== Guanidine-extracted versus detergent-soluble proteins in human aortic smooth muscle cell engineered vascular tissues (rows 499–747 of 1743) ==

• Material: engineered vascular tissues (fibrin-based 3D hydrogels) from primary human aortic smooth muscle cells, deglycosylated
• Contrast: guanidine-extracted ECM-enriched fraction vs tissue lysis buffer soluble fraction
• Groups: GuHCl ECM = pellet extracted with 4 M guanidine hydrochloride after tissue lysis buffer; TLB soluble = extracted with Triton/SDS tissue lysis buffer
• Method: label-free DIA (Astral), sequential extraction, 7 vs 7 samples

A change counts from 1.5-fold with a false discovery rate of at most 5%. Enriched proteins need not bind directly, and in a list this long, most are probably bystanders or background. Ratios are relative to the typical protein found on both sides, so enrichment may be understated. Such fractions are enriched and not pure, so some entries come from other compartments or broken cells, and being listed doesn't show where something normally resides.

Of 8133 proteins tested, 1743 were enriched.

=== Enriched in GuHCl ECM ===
• DDX47 – Probable ATP-dependent RNA helicase DDX47 — 3.5×
• CROCC – Rootletin — 3.5×
• IFT52 – Intraflagellar transport protein 52 homolog — 3.5×
• COL14A1 – Collagen alpha-1(XIV) chain — 3.5×
• F13B – Coagulation factor XIII B chain — 3.5×
• NMB – Neuromedin-B — 3.5×
• SAMD1 – Sterile alpha motif domain-containing protein 1 — 3.5×
• RBM15B – Putative RNA-binding protein 15B — 3.5×
• ZC3H6 – Zinc finger CCCH domain-containing protein 6 — 3.5×
• CORO2B – Coronin-2B — 3.5×
• MYO1C – Unconventional myosin-Ic — 3.5×
• ZCCHC17 – Zinc finger CCHC domain-containing protein 17 — 3.5×
• FLYWCH1 – FLYWCH-type zinc finger-containing protein 1 — 3.5×
• INTS1 – Integrator complex subunit 1 — 3.5×
• PATZ1 – POZ-, AT hook-, and zinc finger-containing protein 1 — 3.5×
• PLEK2 – Pleckstrin-2 — 3.5×
• POLR1D – DNA-directed RNA polymerases I and III subunit RPAC2 — 3.5×
• NIPBL – Nipped-B-like protein — 3.5×
• MX2 – Interferon-induced GTP-binding protein Mx2 — 3.5×
• YY1 – Transcriptional repressor protein YY1 — 3.5×
• ZNF148 – Zinc finger protein 148 — 3.5×
• TCF20 – Transcription factor 20 — 3.5×
• CBX4 – E3 SUMO-protein ligase CBX4 — 3.4×
• CCDC59 – Thyroid transcription factor 1-associated protein 26 — 3.4×
• AEBP2 – Zinc finger protein AEBP2 — 3.4×
• ZNF397 – Zinc finger protein 397 — 3.4×
• YTHDC1 – YTH domain-containing protein 1 — 3.4×
• CDC40 – Pre-mRNA-processing factor 17 — 3.4×
• TASOR – Protein TASOR — 3.4×
• PDGFRL – Platelet-derived growth factor receptor-like protein — 3.4×
• LOXL2 – Lysyl oxidase homolog 2 — 3.4×
• TRIM41 – E3 ubiquitin-protein ligase TRIM41 — 3.4×
• WDR83 – WD repeat domain-containing protein 83 — 3.4×
• NID1 – Nidogen-1 — 3.4×
• ZNF384 – Zinc finger protein 384 — 3.4×
• MCRS1 – Microspherule protein 1 — 3.4×
• LAMA5 – Laminin subunit alpha-5 — 3.4×
• MXRA5 – Matrix-remodeling-associated protein 5 — 3.4×
• KRI1 – Protein KRI1 homolog — 3.4×
• CHD6 – Chromodomain-helicase-DNA-binding protein 6 — 3.4×
• NOL12 – Nucleolar protein 12 — 3.4×
• LOXL4 – Lysyl oxidase homolog 4 — 3.4×
• MLF2 – Myeloid leukemia factor 2 — 3.4×
• ARL14EP – ARL14 effector protein — 3.4×
• KATNA1 – Katanin p60 ATPase-containing subunit A1 — 3.3×
• TAF2 – Transcription initiation factor TFIID subunit 2 — 3.3×
• GREM2 – Gremlin-2 — 3.3×
• KNOP1 – Lysine-rich nucleolar protein 1 — 3.3×
• REPIN1 – DNA-binding protein REPIN1 — 3.3×
• RRP1 – Ribosomal RNA processing protein 1 homolog A — 3.3×
• CRNKL1 – Crooked neck-like protein 1 — 3.3×
• MAK16 – Protein MAK16 homolog — 3.3×
• BCL6 – B-cell lymphoma 6 protein — 3.3×
• NSD3 – Histone-lysine N-methyltransferase NSD3 — 3.3×
• CPN2 – Carboxypeptidase N subunit 2 — 3.3×
• MMTAG2 – Multiple myeloma tumor-associated protein 2 — 3.3×
• SURF6 – Surfeit locus protein 6 — 3.3×
• RPS23 – Small ribosomal subunit protein uS12 — 3.3×
• PYCR3 – Pyrroline-5-carboxylate reductase 3 — 3.3×
• PRDM15 – PR domain zinc finger protein 15 — 3.3×
• EFCAB5 – EF-hand calcium-binding domain-containing protein 5 — 3.3×
• COL6A6 – Collagen alpha-6(VI) chain — 3.3×
• FBRS – Probable fibrosin-1 — 3.3×
• CDC5L – Cell division cycle 5-like protein — 3.3×
• ZNF318 – Zinc finger protein 318 — 3.3×
• GTF2H3 – General transcription factor IIH subunit 3 — 3.3×
• NKAP – NF-kappa-B-activating protein — 3.3×
• PLAC9 – Placenta-specific protein 9 — 3.3×
• SNRNP27 – U4/U6.U5 small nuclear ribonucleoprotein 27 kDa protein — 3.2×
• HMCN1 – Hemicentin-1 — 3.2×
• CLASRP – CLK4-associating serine/arginine rich protein — 3.2×
• CPSF2 – Cleavage and polyadenylation specificity factor subunit 2 — 3.2×
• C18orf21 – UPF0711 protein C18orf21 — 3.2×
• RPL36AL – Ribosomal protein eL42-like — 3.2×
• POLR3D – DNA-directed RNA polymerase III subunit RPC4 — 3.2×
• MVP – Major vault protein — 3.2×
• ASH1L – Histone-lysine N-methyltransferase ASH1L — 3.2×
• ZNF280D – Zinc finger protein 280D — 3.2×
• PUSL1 – tRNA pseudouridine synthase-like 1 — 3.2×
• KRT19 – Keratin, type I cytoskeletal 19 — 3.2×
• KLF3 – Krueppel-like factor 3 — 3.2×
• MYBBP1A – Myb-binding protein 1A — 3.2×
• PYCR2 – Pyrroline-5-carboxylate reductase 2 — 3.2×
• H1-1 – Histone H1.1 — 3.2×
• POC5 – Centrosomal protein POC5 — 3.2×
• SRSF5 – Serine/arginine-rich splicing factor 5 — 3.2×
• MED14 – Mediator of RNA polymerase II transcription subunit 14 — 3.2×
• ZNF771 – Zinc finger protein 771 — 3.2×
• TAF6L – TAF6-like RNA polymerase II p300/CBP-associated factor-associated factor 65 kDa subunit 6L — 3.2×
• FAM111A – Serine protease FAM111A — 3.2×
• GTPBP2 – GTP-binding protein 2 — 3.2×
• NBR1 – Next to BRCA1 gene 1 protein — 3.2×
• PWP2 – Periodic tryptophan protein 2 homolog — 3.2×
• SAFB – Scaffold attachment factor B1 — 3.2×
• DHX37 – Probable ATP-dependent RNA helicase DHX37 — 3.2×
• MMP1 – Interstitial collagenase — 3.2×
• RPL37A – Large ribosomal subunit protein eL43 — 3.2×
• TNC – Tenascin — 3.2×
• NBN – Nibrin — 3.1×
• RPS24 – Small ribosomal subunit protein eS24 — 3.1×
• LIMK2 – LIM domain kinase 2 — 3.1×
• SNAPC1 – snRNA-activating protein complex subunit 1 — 3.1×
• PDCD7 – Programmed cell death protein 7 — 3.1×
• LIN54 – Protein lin-54 homolog — 3.1×
• DNAJB6 – DnaJ homolog subfamily B member 6 — 3.1×
• ZBTB7A – Zinc finger and BTB domain-containing protein 7A — 3.1×
• TRA2A – Transformer-2 protein homolog alpha — 3.1×
• RNF169 – E3 ubiquitin-protein ligase RNF169 — 3.1×
• NME4 – Nucleoside diphosphate kinase, mitochondrial — 3.1×
• XAF1 – XIAP-associated factor 1 — 3.1×
• GPATCH8 – G patch domain-containing protein 8 — 3.1×
• RPL18 – Large ribosomal subunit protein eL18 — 3.1×
• GTF3C4 – General transcription factor 3C polypeptide 4 — 3.1×
• EIF1AY – Eukaryotic translation initiation factor 1A, Y-chromosomal — 3.1×
• CDK13 – Cyclin-dependent kinase 13 — 3.1×
• ZNF512B – Zinc finger protein 512B — 3.1×
• PLEKHA4 – Pleckstrin homology domain-containing family A member 4 — 3.1×
• ESF1 – ESF1 homolog — 3.1×
• ADAMTS5 – A disintegrin and metalloproteinase with thrombospondin motifs 5 — 3.1×
• KCNAB2 – Voltage-gated potassium channel subunit beta-2 — 3.1×
• AMBRA1 – Activating molecule in BECN1-regulated autophagy protein 1 — 3.1×
• SAV1 – Protein salvador homolog 1 — 3.1×
• ANGPTL4 – Angiopoietin-related protein 4 — 3×
• POLR3B – DNA-directed RNA polymerase III subunit RPC2 — 3×
• RBM17 – Splicing factor 45 — 3×
• TASP1 – Threonine aspartase 1 — 3×
• MIB1 – E3 ubiquitin-protein ligase MIB1 — 3×
• SMN1 – Survival motor neuron protein — 3×
• SLTM – SAFB-like transcription modulator — 3×
• ADAMTS4 – A disintegrin and metalloproteinase with thrombospondin motifs 4 — 3×
• ANGPT1 – Angiopoietin-1 — 3×
• ARID5B – AT-rich interactive domain-containing protein 5B — 3×
• MMP19 – Matrix metalloproteinase-19 — 3×
• KCNAB1 – Voltage-gated potassium channel subunit beta-1 — 3×
• MAD2L2 – Mitotic spindle assembly checkpoint protein MAD2B — 3×
• MATN2 – Matrilin-2 — 3×
• CRISPLD1 – Cysteine-rich secretory protein LCCL domain-containing 1 — 3×
• ZHX2 – Zinc fingers and homeoboxes protein 2 — 3×
• WNT5B – Protein Wnt-5b — 3×
• POLR3A – DNA-directed RNA polymerase III subunit RPC1 — 3×
• NGDN – Neuroguidin — 3×
• HNRNPL – Heterogeneous nuclear ribonucleoprotein L — 3×
• RPL22L1 – Ribosomal protein eL22-like — 3×
• MECOM – Histone-lysine N-methyltransferase MECOM — 3×
• LRIF1 – Ligand-dependent nuclear receptor-interacting factor 1 — 3×
• GTF2H1 – General transcription factor IIH subunit 1 — 3×
• NOL9 – Polynucleotide 5'-hydroxyl-kinase NOL9 — 3×
• RPS26 – Small ribosomal subunit protein eS26 — 2.9×
• POLR2B – DNA-directed RNA polymerase II subunit RPB2 — 2.9×
• RPL23A – Large ribosomal subunit protein uL23 — 2.9×
• ZMAT5 – Zinc finger matrin-type protein 5 — 2.9×
• PHF2 – Lysine-specific demethylase PHF2 — 2.9×
• BBX – HMG box transcription factor BBX — 2.9×
• MED19 – Mediator of RNA polymerase II transcription subunit 19 — 2.9×
• ZNF516 – Zinc finger protein 516 — 2.9×
• PHC2 – Polyhomeotic-like protein 2 — 2.9×
• FBXO28 – F-box only protein 28 — 2.9×
• NHP2 – H/ACA ribonucleoprotein complex subunit 2 — 2.9×
• ZNF746 – Zinc finger protein 746 — 2.9×
• TAOK1 – Serine/threonine-protein kinase TAO1 — 2.9×
• U2AF1 – Splicing factor U2AF 35 kDa subunit — 2.9×
• SPEN – Msx2-interacting protein — 2.9×
• ATXN7 – Ataxin-7 — 2.9×
• CLK3 – Dual specificity protein kinase CLK3 — 2.9×
• TENT4B – Terminal nucleotidyltransferase 4B — 2.9×
• MAFK – Transcription factor MafK — 2.9×
• RBM22 – Pre-mRNA-splicing factor RBM22 — 2.9×
• ATM – Serine-protein kinase ATM — 2.9×
• FBXW11 – F-box/WD repeat-containing protein 11 — 2.9×
• CRIP1 – Cysteine-rich protein 1 — 2.9×
• FGF2 – Fibroblast growth factor 2 — 2.9×
• KIF23 – Kinesin-like protein KIF23 — 2.9×
• PTBP1 – Polypyrimidine tract-binding protein 1 — 2.9×
• NUP205 – Nuclear pore complex protein Nup205 — 2.9×
• WDR25 – WD repeat-containing protein 25 — 2.9×
• HSPB2 – Heat shock protein beta-2 — 2.9×
• SP110 – Sp110 nuclear body protein — 2.9×
• DDX23 – Probable ATP-dependent RNA helicase DDX23 — 2.9×
• C5orf24 – UPF0461 protein C5orf24 — 2.9×
• PCGF3 – Polycomb group RING finger protein 3 — 2.9×
• PYCR1 – Pyrroline-5-carboxylate reductase 1, mitochondrial — 2.9×
• SENP2 – Sentrin-specific protease 2 — 2.9×
• ZBTB21 – Zinc finger and BTB domain-containing protein 21 — 2.9×
• PPM1M – Protein phosphatase 1M — 2.9×
• PI15 – Peptidase inhibitor 15 — 2.9×
• COL18A1 – Collagen alpha-1(XVIII) chain — 2.9×
• LAMB2 – Laminin subunit beta-2 — 2.9×
• C3 – Complement C3 — 2.9×
• POLDIP3 – Polymerase delta-interacting protein 3 — 2.9×
• PGAM5 – Serine/threonine-protein phosphatase PGAM5, mitochondrial — 2.9×
• AQR – RNA helicase aquarius — 2.9×
• RPS19BP1 – Active regulator of SIRT1 — 2.9×
• CMAS – N-acylneuraminate cytidylyltransferase — 2.9×
• PHETA1 – Sesquipedalian-1 — 2.9×
• ZCCHC9 – Zinc finger CCHC domain-containing protein 9 — 2.9×
• LYAR – Cell growth-regulating nucleolar protein — 2.9×
• DNAJC30 – DnaJ homolog subfamily C member 30, mitochondrial — 2.8×
• PTBP3 – Polypyrimidine tract-binding protein 3 — 2.8×
• RLIM – E3 ubiquitin-protein ligase RLIM — 2.8×
• NDUFV3 – NADH dehydrogenase [ubiquinone] flavoprotein 3, mitochondrial — 2.8×
• KRR1 – KRR1 small subunit processome component homolog — 2.8×
• LOX – Protein-lysine 6-oxidase — 2.8×
• ZBTB47 – Zinc finger and BTB domain-containing protein 47 — 2.8×
• PRP4K – Serine/threonine-protein kinase PRP4 homolog — 2.8×
• SLU7 – Pre-mRNA-splicing factor SLU7 — 2.8×
• ERCC3 – General transcription and DNA repair factor IIH helicase/translocase subunit XPB — 2.8×
• TPM1 – Tropomyosin alpha-1 chain — 2.8×
• MORC4 – MORC family CW-type zinc finger protein 4 — 2.8×
• COL8A1 – Collagen alpha-1(VIII) chain — 2.8×
• CABIN1 – Calcineurin-binding protein cabin-1 — 2.8×
• MLH1 – DNA mismatch repair protein Mlh1 — 2.8×
• GLIS3 – Zinc finger protein GLIS3 — 2.8×
• PCNT – Pericentrin — 2.8×
• ZBTB40 – Zinc finger and BTB domain-containing protein 40 — 2.8×
• GPS2 – G protein pathway suppressor 2 — 2.8×
• FBXW5 – F-box/WD repeat-containing protein 5 — 2.8×
• PHF6 – PHD finger protein 6 — 2.8×
• DCAF1 – DDB1- and CUL4-associated factor 1 — 2.8×
• MAPKAP1 – Target of rapamycin complex 2 subunit MAPKAP1 — 2.8×
• POLR2J – DNA-directed RNA polymerase II subunit RPB11-a — 2.8×
• NCOR2 – Nuclear receptor corepressor 2 — 2.8×
• HNRNPH3 – Heterogeneous nuclear ribonucleoprotein H3 — 2.8×
• BTBD9 – BTB/POZ domain-containing protein 9 — 2.8×
• NOP14 – Nucleolar protein 14 — 2.8×
• KAT2B – Histone acetyltransferase KAT2B — 2.8×
• MBD3 – Methyl-CpG-binding domain protein 3 — 2.8×
• SRRM2 – Serine/arginine repetitive matrix protein 2 — 2.8×
• GTF2H4 – General transcription factor IIH subunit 4 — 2.8×
• TTF1 – Transcription termination factor 1 — 2.8×
• SMARCC1 – SWI/SNF complex subunit SMARCC1 — 2.7×
• DVL1 – Segment polarity protein dishevelled homolog DVL-1 — 2.7×
• PARD6G – Partitioning defective 6 homolog gamma — 2.7×
• TLK1 – Serine/threonine-protein kinase tousled-like 1 — 2.7×
• FIZ1 – Flt3-interacting zinc finger protein 1 — 2.7×
• POLK – DNA polymerase kappa — 2.7×
• NOL8 – Nucleolar protein 8 — 2.7×
• RPL26 – Large ribosomal subunit protein uL24 — 2.7×
• AGT – Angiotensinogen — 2.7×
• PPIG – Peptidyl-prolyl cis-trans isomerase G — 2.7×
• JCHAIN – Immunoglobulin J chain — 2.7×
• DKC1 – H/ACA ribonucleoprotein complex subunit DKC1 — 2.7×
• HRG – Histidine-rich glycoprotein — 2.7×
• RBM5 – RNA-binding protein 5 — 2.7×
• ZC3H11A – Zinc finger CCCH domain-containing protein 11A — 2.7×
• LENG8 – Leukocyte receptor cluster member 8 — 2.7×
• FBXO45 – F-box/SPRY domain-containing protein 1 — 2.7×
• RPL24 – Large ribosomal subunit protein eL24 — 2.7×
• ZFP36L1 – mRNA decay activator protein ZFP36L1 — 2.7×
• PHIP – PH-interacting protein — 2.7×